**GPR39 G-protein coupled receptor 39, Homo sapiens [O43194]**

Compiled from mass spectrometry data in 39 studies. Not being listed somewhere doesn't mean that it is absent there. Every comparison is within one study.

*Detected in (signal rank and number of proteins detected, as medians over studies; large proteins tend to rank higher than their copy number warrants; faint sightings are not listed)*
• pancreas	rank 2100 of 6200 (1 study)
• colon goblet cells	rank 3000 of 6800 (1 study)
• A549 cells	rank 4000 of 7900 (3 studies, 3300 to 5800)
• colon organoids	rank 4000 of 7500 (1 study)
• Ewing sarcoma cells	rank 4100 of 7300 (1 study)
• A549 cells (Homo sapiens with Simian adenovirus Y25 with Severe acute respiratory syndrome coronavirus 2)	rank 3900 of 6400 (1 study)
• patient-derived tumoroids	rank 4000 of 6600 (1 study)
• HPAC cells	rank 3900 of 6100 (1 study)
• gastric cancer cell lines	rank 4400 of 7500 (1 study)
• A549 cells (Homo sapiens with Influenza A virus)	rank 4900 of 8800 (2 studies, 4500 to 5200)
• induced hepatocytes	rank 4100 of 5900 (1 study)
• transplanted colon organoids	rank 4400 of 6700 (1 study)
• PANC-1 cells	rank 5400 of 7800 (1 study)
• BT-20 cells	rank 5600 of 8100 (1 study)
• U2OS cells	rank 6000 of 8700 (3 studies, 3800 to 7000)

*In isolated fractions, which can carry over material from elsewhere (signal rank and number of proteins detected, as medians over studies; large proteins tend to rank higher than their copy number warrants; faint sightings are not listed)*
• OVCAR-8 cells, cell surface	rank 290 of 1300 (1 study)
• PANC-1 cells, extracellular vesicles	rank 740 of 2500 (1 study)

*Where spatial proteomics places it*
• plasma membrane	U2OS cells

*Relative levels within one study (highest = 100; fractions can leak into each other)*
• HCC1954 cells 100, SK-BR-3 cells 60, HCC1937 cells 57, HCC70 cells 47, down to HCC1187 cells 20
• HCC1143 cells 100, HCC38 cells 92, BT-20 cells 92, HCC1419 cells 60, down to SUM149PT cells 40

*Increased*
• riboflavin-deficient vs 1 µM riboflavin medium, 144 h, in human A375 melanoma cells: 1.6-fold (n=5)
• FBL knockdown vs scrambled control, 48 h, in cultured human cells: 1.4-fold (n=3)
• FBL knockdown vs scrambled control, 96 h, in cultured human cells: 1.5-fold (n=3)
• STM METTL3 inhibitor vs DMSO, in cultured human cells: 1.4-fold (n=4)
• PHD2 and GSTP1 double knockout vs control, in human HT29 colorectal cancer cells: 2.2-fold (n=3)
• induced hepatocytes vs iPSCs, both control, in induced hepatocytes differentiated from human iPSCs in culture vs human induced pluripotent stem cells: quantified only in iHep control (n=5)
• day 4 of differentiation vs day 0 iPSCs, in human Ff-I01 iPSCs differentiated into hepatocyte-like cells in 2D culture: 7.2-fold (n=2)
• day 7 of differentiation vs day 0 iPSCs, in human Ff-I01 iPSCs differentiated into hepatocyte-like cells in 2D culture: 4.5-fold (n=3)
• day 9 of differentiation vs day 0 iPSCs, in human Ff-I01 iPSCs differentiated into hepatocyte-like cells in 2D culture: 4.3-fold (n=3)
• day 11 of differentiation vs day 0 iPSCs, in human Ff-I01 iPSCs differentiated into hepatocyte-like cells in 2D culture: 5.5-fold (n=3); this study has 2 more such comparisons
• sotorasib (3 days) vs DMSO, in human pancreatic ductal adenocarcinoma cells: 2-fold (n=3)
• day 3 vs day 0 of neuronal induction, 2D culture, in human ReNcell neural stem cells differentiated into neurons: 2-fold (n=2)
• day 8 vs day 0 of neuronal induction, 2D culture, in human ReNcell neural stem cells differentiated into neurons: 2.4-fold (n=2)
• day 18 vs day 0 of neuronal induction, 2D culture, in human ReNcell neural stem cells differentiated into neurons: 2.4-fold (n=2)
• day 18 vs day 0 of neuronal induction, 3D culture, in human ReNcell neural stem cells differentiated into neurons: 2.3-fold (n=2)
• temozolomide for 21 days vs untreated, in human U251 glioblastoma cells under continuous temozolomide treatment: 1.5-fold (n=5)

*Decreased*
• gefitinib-resistant HCC827/GR vs parental HCC827, in human HCC827 lung adenocarcinoma cells: 3.1-fold (n=3)
• squamous cell carcinoma vs adenocarcinoma, in early-stage non-small cell lung cancer tumours: 2.5-fold (n=32)
• large cell carcinoma vs adenocarcinoma, in early-stage non-small cell lung cancer tumours: 1.6-fold (n=22)
• large cell neuroendocrine carcinoma vs adenocarcinoma, in early-stage non-small cell lung cancer tumours: 2.4-fold (n=10)
• WEHI-092 (6 h) vs DMSO, in human MDA-MB-231 breast cancer cells: 1.7-fold (n=5)
• JWJ-01-306 (5 days) vs DMSO, in human pancreatic ductal adenocarcinoma cells: 1.8-fold (n=3)
• CPSF6 knockdown vs non-silencing control, both at 37 °C, in human U-2 OS osteosarcoma cells: 1.7-fold (n=4)

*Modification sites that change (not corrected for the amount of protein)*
• S256 phosphorylation (O43194): vvDD-IL2 vaccinia virus infection vs mock, in human PANC-1 pancreatic carcinoma cells: 1.4-fold lower (n=4)
• S380 phosphorylation (O43194): vvDD-IL2 vaccinia virus infection vs mock, in human PANC-1 pancreatic carcinoma cells: 1.9-fold higher (n=4)
• S396 phosphorylation (O43194): 10% serum (10 min) vs untreated, in human BT-474 cells: 5.8-fold lower (n=4)
• S396 phosphorylation (O43194): Salmonella infection (30 min) vs uninfected, in human HCT116 cells: 1.8-fold lower (n=3)
• S396 phosphorylation (O43194): vvDD-IL2 vaccinia virus infection vs mock, in human PANC-1 pancreatic carcinoma cells: 1.9-fold higher (n=4)
• S396 phosphorylation (O43194): DYRK1B-SFB overexpression (doxycycline, 36 h) vs DYRK1B control line, in human RPE1 epithelial cells: 1.7-fold higher (n=2)
• S396 phosphorylation (O43194): DYRK1A(WT)-SFB overexpression vs parental, in human RPE-1 retinal pigment epithelial cells: 1.6-fold higher (n=4)
• S396 phosphorylation (O43194): kinase-dead DYRK1A(K188R)-SFB vs wild-type DYRK1A-SFB overexpression, in human RPE-1 retinal pigment epithelial cells: 2.1-fold lower (n=4)
• S396 phosphorylation (O43194): DYRK1A knockdown (doxycycline 72 h) vs same cells without doxycycline, in human U251 glioblastoma cells carrying doxycycline-inducible shRNA: 3.4-fold lower (n=4)
• S396 phosphorylation (O43194): DYRK1A shRNA vs scramble control, both with doxycycline for 72 h, in human U251 glioblastoma cells carrying doxycycline-inducible shRNA: 2.6-fold lower (n=4)
• S421 phosphorylation (O43194): 10% serum (10 min) vs untreated, in human BT-474 cells: 1.6-fold lower (n=4)
• S421 phosphorylation (O43194): 10% serum (10 min) vs untreated, in human DLD-1 cells: 3.4-fold lower (n=4)
• S421 phosphorylation (O43194): 10% serum (10 min) vs untreated, in human HaCaT cells: 39-fold lower (n=4)
• S421 phosphorylation (O43194): vvDD-IL2 vaccinia virus infection vs mock, in human PANC-1 pancreatic carcinoma cells: 1.4-fold lower (n=4)
• S427 phosphorylation (O43194): MRTX1257 (72 h) vs DMSO, in human SW837 colorectal cancer cells: 1.5-fold higher (n=4)
• S427 and/or S430 phosphorylation (O43194): doxycycline-induced KRAS G12D vs vehicle, in human iPSC-derived alveolar epithelial type 2 cells carrying doxycycline-inducible KRAS G12D: 1.3-fold higher (n=4)
• S430 phosphorylation (O43194): 10% serum (10 min) vs untreated, in human cardiac myocytes (HCM) in culture: 2-fold lower (n=4)
• S430 phosphorylation (O43194): 10% serum (10 min) vs untreated, in human DLD-1 cells: 1.7-fold lower (n=4)
• S430 phosphorylation (O43194): 10% serum (10 min) vs untreated, in human HaCaT cells: 1.8-fold lower (n=4)
• S430 phosphorylation (O43194): vvDD-IL2 vaccinia virus infection vs mock, in human PANC-1 pancreatic carcinoma cells: 1.3-fold lower (n=4)
• S430 phosphorylation (O43194): MRTX1257 (72 h) vs DMSO, in human SW837 colorectal cancer cells: 1.5-fold higher (n=4)
• S430 phosphorylation (O43194): DYRK1A knockdown (doxycycline 72 h) vs same cells without doxycycline, in human U251 glioblastoma cells carrying doxycycline-inducible shRNA: 1.7-fold lower (n=4)
• S430 phosphorylation (O43194): ETC-159 (56 h) vs vehicle, in orthotopic xenograft tumours of human HPAF-II pancreatic cancer cells in NSG mice: 1.9-fold higher (n=5)